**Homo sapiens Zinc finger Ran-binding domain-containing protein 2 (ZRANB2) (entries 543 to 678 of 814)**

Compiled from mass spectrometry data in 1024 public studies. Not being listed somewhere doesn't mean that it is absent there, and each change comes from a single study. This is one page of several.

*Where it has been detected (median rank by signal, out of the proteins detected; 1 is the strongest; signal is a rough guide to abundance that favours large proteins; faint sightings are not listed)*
  RPTEC/TERT1 cells; no. 2500 of 4000 (1 study)
  tonsil; no. 2800 of 5000 (1 study)
  blood neutrophils; no. 2500 of 4100 (5 studies, 2000 to 3300)
  iPSC-derived microglia; no. 3200 of 6700 (2 studies, 3100 to 3400)
  head and neck squamous cell carcinoma tumor; no. 3800 of 9200 (1 study)
  HSC-6 cells; no. 2300 of 3200 (1 study)
  low-density neutrophils; no. 2300 of 3200 (1 study)
  pancreatic cancer cells; no. 3200 of 6300 (3 studies, 2200 to 3600)
  mature monocyte-derived dendritic cells (Homo sapiens with human herpesvirus 1); no. 2400 of 3800 (1 study)
  Tig120 fibroblasts; no. 2400 of 3500 (1 study)
  MUTZ-3 cells; no. 2600 of 4200 (1 study)
  enteroids; no. 3200 of 6300 (1 study)
  Caco-2 cells; no. 2900 of 5200 (5 studies, 1800 to 4400)
  dermal microvascular endothelial cells; no. 3300 of 6700 (2 studies, 2600 to 4000)
  SKOV3-IP1 cells; no. 3200 of 6300 (1 study)
  GP2d cells; no. 3200 of 6200 (1 study)
  aortic smooth muscle cells; no. 3000 of 5300 (1 study)
  HFF-1 cells; no. 3500 of 7200 (2 studies, 3400 to 3500)
  endometrium; no. 2600 of 4000 (1 study)
  A549-ACE2 cells (Homo sapiens with Severe acute respiratory syndrome-related coronavirus); no. 3100 of 5700 (1 study)
  A549 cells (Homo sapiens with Influenza B virus); no. 3000 of 5300 (1 study)
  N/TERT keratinocytes; no. 2800 of 4700 (1 study)
  A549 cells (Homo sapiens with Influenza A virus); no. 3800 of 8600 (3 studies, 3100 to 6300)
  NBL-S cells; no. 2600 of 3900 (1 study)
  jejunal enterocytes; no. 3300 of 6200 (1 study)
  RCC4 cells; no. 3300 of 6300 (1 study)
  EA.hy926 cells; no. 3700 of 7900 (2 studies, 2200 to 5300)
  iPSC-derived astrocytes; no. 3500 of 6800 (4 studies, 910 to 4300)
  cultured breast cell line; no. 3500 of 6900 (1 study)
  dermal lymphatic endothelial cells; no. 2900 of 4600 (1 study)
  gingival fibroblasts (Homo sapiens with Human alphaherpesvirus 1); no. 3100 of 5200 (1 study)
  A549 cells (Homo sapiens with Human adenovirus C serotype 5); no. 3200 of 5600 (1 study)
  proximal tubular epithelial cells; no. 3400 of 6400 (1 study)
  testis; no. 3300 of 5700 (1 study)
  HCCLM3 cells; no. 3300 of 5800 (1 study)
  THP-1 macrophages (Homo sapiens with Vaccinia virus); no. 3700 of 7200 (1 study)
  stem cell-derived cerebral organoids; no. 3300 of 5600 (1 study)
  liver; no. 3400 of 6000 (4 studies, 3000 to 3700)
  VL-17A cells; no. 3500 of 6100 (1 study)
  cancer-associated fibroblasts; no. 3600 of 6700 (2 studies, 3600 to 3700)
  microglia; no. 3800 of 7200 (1 study)
  metastatic pancreatic ductal adenocarcinoma tumor; no. 3800 of 7000 (1 study)
  left ventricle; no. 3800 of 6700 (2 studies, 2800 to 4900)
  neutrophils; no. 3400 of 5000 (1 study)
  right atrium; no. 3500 of 5200 (2 studies, 3400 to 3500)
  patient-derived tumoroids; no. 3900 of 6600 (1 study)
  TT cells; no. 4300 of 8100 (1 study)
  HFF-1 cells (Homo sapiens with Human betaherpesvirus 5); no. 3500 of 5100 (1 study)
  skin organoid epidermis; no. 4100 of 7100 (1 study)
  OV231 cells; no. 4200 of 7200 (1 study)
  LS1034 cells; no. 4400 of 7900 (1 study)
  interventricular septum; no. 3600 of 5400 (1 study)
  left atrium; no. 3600 of 5300 (1 study)
  intestinal organoid monolayers (Homo sapiens with microbial community); no. 4000 of 6300 (1 study)
  white matter; no. 4200 of 6900 (1 study)
  iPSC-derived macrophages; no. 4300 of 7200 (2 studies, 3500 to 5100)
  jejunal mucosa; no. 4200 of 6400 (1 study)
  thoracic aorta; no. 4400 of 6800 (1 study)
  hepatic stellate cells; no. 4200 of 6400 (1 study)
  kidney tubulointerstitium; no. 4400 of 6800 (1 study)
  iPSC-derived endothelial cells; no. 4700 of 6700 (1 study)
  IMR-90 cells; no. 5200 of 7500 (1 study)
  prefrontal cortex; no. 5600 of 8500 (1 study)

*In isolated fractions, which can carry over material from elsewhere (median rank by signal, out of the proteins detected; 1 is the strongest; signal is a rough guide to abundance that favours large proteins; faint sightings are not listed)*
  HEK293T cells, gel filtration complex fractions; no. 160 of 1500 (1 study)
  HCT116 cells, nucleoli; no. 220 of 970 (1 study)
  IMR-90 cells, insoluble fraction; no. 750 of 7300 (1 study)
  KU812 cells, RNA-binding proteome; no. 340 of 1400 (1 study)
  Huh7 cells, cytoplasm; no. 760 of 5700 (1 study)
  fibroblasts, cytosol (Homo sapiens with Murine respirovirus); no. 810 of 5900 (1 study)
  fibroblasts, cytosol; no. 830 of 6100 (1 study)
  U2OS cells, nucleus; no. 610 of 3100 (1 study)
  T128 cells, cell surface; no. 600 of 2800 (1 study)
  plasma cells, cell surface; no. 680 of 3500 (1 study)
  naive pluripotent stem cells, chromatin; no. 960 of 5600 (1 study)
  BEAS-2B cells, nucleus; no. 840 of 3600 (1 study)
  colorectal cancer cell lines, culture medium; no. 900 of 4100 (1 study)
  HBEC34-KT cells, culture medium; no. 1000 of 5000 (1 study)
  MCF7 cells, extracellular vesicles; no. 740 of 2600 (1 study)
  HEK293 cells, nucleoplasm; no. 880 of 3700 (2 studies, 620 to 1100)
  HEK293F cells, cytosol; no. 790 of 2900 (1 study)
  SU-DHL-5 cells, chromatin; no. 860 of 3400 (1 study)
  pancreatic cancer cell lines, culture medium; no. 960 of 4100 (1 study)
  lung cancer cell lines, culture medium; no. 970 of 4100 (1 study)
  BLaER1 cells, chromatin; no. 1100 of 4800 (1 study)
  K562 cells, NP-40-soluble fraction; no. 1200 of 5400 (1 study)
  HCT116 cells, cytoplasm; no. 950 of 3200 (1 study)
  cancer-associated fibroblasts, culture medium; no. 1100 of 4100 (1 study)
  HEK293T cells, microsomes; no. 1400 of 6400 (1 study)
  fibroblasts, nucleus; no. 1700 of 6600 (1 study)
  fibroblasts, nucleus (Homo sapiens with Murine respirovirus); no. 1900 of 6600 (1 study)

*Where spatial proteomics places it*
  cytosol (UniProt gives nucleus); U2OS cells, HEK293 cells, SGBS adipocytes, iNeurons, iPSC-CMs, A549 cells
  nucleus; NCI-H1568 cells, NCI-H1975 cells, NCI-H2009 cells, NCI-H727 cells, SGBS preadipocytes

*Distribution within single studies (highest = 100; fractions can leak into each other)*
  embryoid bodies 100, induced pluripotent stem cells 82, foreskin fibroblasts 56
  HEL92.1.7 cells 100, KG-1a cells 98, UT-7 cells 94, U-937 cells 89, down to SET-2 cells 42
  A375 cells 100, SK-MEL-1 cells 65, G-361 cells 64, SK-MEL-3 cells 51, down to SH-4 cells 39
  KYSE-270 cells 100, SU.86.86 cells 98, COR-L24 cells 62, TT cells 34
  2102Ep cells 100, embryonic stem cells 84
  Jurkat cells 100, HEK293T cells 91, SK-N-AS cells 60, CAL-33 cells 48
  stromal vascular fraction 100, white adipose tissue 66, adipocytes 37
  SK-MEL-147 cells 100, K562 cells 82, BLM cells 79, SK-MEL-2 cells 74, down to MCF7 cells 24
  SW1990 cells 100, PANC-1 cells 79, MIA PaCa-2 cells 59, HPAC cells 52, down to AsPC-1 cells 41
  BT-549 cells 100, MCF10A cells 57, MDA-MB-231 cells 48
  fractions of HEK293T cells: whole 100, microsomes 46, REEP5-positive ER membrane vesicles 33
  fractions of HEK293T cells: whole 100, microsomes 34, SEC61b-positive ER membrane vesicles 26

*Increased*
  thalidomide-degrader-resistant vs parental — human A1847 ovarian cancer cells — 1.5× (n=4)
  3D culture vs 2D adherent culture, control shGFP cells — human A673 Ewing sarcoma cells — 1.4× (n=3)
  paraquat (100 µM, 24 h) vs untreated — primary human brain microvascular endothelial cells — 1.8× (n=3)
  BT-549 triple-negative breast cancer cells vs non-tumorigenic MCF-10A cells — human BT-549 breast cancer cells vs human MCF-10A breast epithelial cells — 1.8× (n=9)
  SARS-CoV-2 infection (24 h) vs mock — human Calu-3 cells — 1.3× (n=3)
  120 days of differentiation vs undifferentiated stem cells — human neocortex-derived neuroepithelial stem cell cultures — 1.5× (n=2)
  rosiglitazone vs solvent control — adipocytes differentiated in culture from stromal vascular fraction cells of human subcutaneous adipose tissue — 1.6× (n=7)
  hypoxia (1% O2, 1 week) vs normoxia (21% O2) — human HEK293 wild-type cells — 1.7× (n=3)
  HNF4A DNA-binding domain deletion vs wild type, at day 9 — hepatic progenitor cells (day 9 of differentiation) derived from human embryonic stem cells — 1.8× (n=4)
  elesclomol with CuCl2 vs vehicle (DMSO) — human HT-1080 fibrosarcoma cells — 1.3× (n=3)
  25 µM mitragynine (24 h) vs DMSO vehicle — human HT-29 colorectal adenocarcinoma cells — 2.6× (n=5)
  50 µM mitragynine (24 h) vs DMSO vehicle — human HT-29 colorectal adenocarcinoma cells — 4.2× (n=5)
  day 4 vs day 0 of neuronal differentiation — H9 human embryonic stem cells differentiating into induced neurons by NGN2 induction — 1.4× (n=2)
  day 8 vs day 0 of neuronal differentiation — H9 human embryonic stem cells differentiating into induced neurons by NGN2 induction — 1.3× (n=2)
  iPSC 201B7 vs parental dermal fibroblasts — human induced pluripotent stem cells 201B7 vs human dermal fibroblasts HDF1388 in culture — 3× (n=3)
  hepatocellular carcinoma tumor vs adjacent non-tumor tissue — liver tissue from patients with hepatocellular carcinoma — 3.1× (n=124)
  hepatocellular carcinoma tumor vs matched adjacent non-tumor tissue — liver tissue of hepatocellular carcinoma patients — 3× (n=8)
  large cell neuroendocrine carcinoma vs adenocarcinoma — early-stage non-small cell lung cancer tumours — 1.6× (n=10)
  TA shRNA knockdown vs wild type (10 days) — human MKL-1 Merkel cell carcinoma cells — 1.6× (n=3)
  100 nM crenolanib vs DMSO control — extracellular vesicles secreted by human MOLM-14 acute myeloid leukemia cells — 1.4× (n=3)
  5 uM brequinar (7 days) vs DMSO — human PaTu-8902 pancreatic cancer cells — 1.7× (n=3)
  5 uM brequinar (24 h) vs DMSO — human PaTu-8988T pancreatic cancer cells — 1.4× (n=3)
  10 µM KBU2046 (72 h) vs DMSO vehicle — human PC3 prostate cancer cells — 2.5× (n=3)
  differentiated vs undifferentiated, wild type — human SH-SY5Y neuroblastoma cells — 1.5× (n=3)
  500 nM decitabine vs untreated — human SKOV3-IP1 ovarian cancer cells — 1.5× (n=3)
  synovial sarcoma vs undifferentiated pleomorphic sarcoma — formalin-fixed paraffin-embedded soft tissue sarcoma tumours from patients — 1.7× (n=8)

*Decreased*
  PRDX6 knockdown vs control siRNA — human A549 lung carcinoma cells — 1.7× (n=3)
  osteogenic induction for 14 days vs growth medium (day 0), mock control cells — human ASC/TERT1 adipose-derived mesenchymal stem cells carrying an empty vector — 2× (n=3)
  cortical organoids (BrainPhys medium) vs undifferentiated iPSCs — 10-week cortical organoids differentiated from human induced pluripotent stem cells vs human induced pluripotent stem cells (UCLiOO017-A-1 line) — 2.6× (n=3)
  ATP5MG-tFT expression vs no fusion protein — human HEK293 Flp-In T-REx cells — 1.5× (n=4)
  POMGNT1 knockout vs wild type — human HEK293T cells — 2.6× (n=5)
  MG132 vs DMSO in cysteine-free medium — human HEK293T cells — 1.7× (n=4)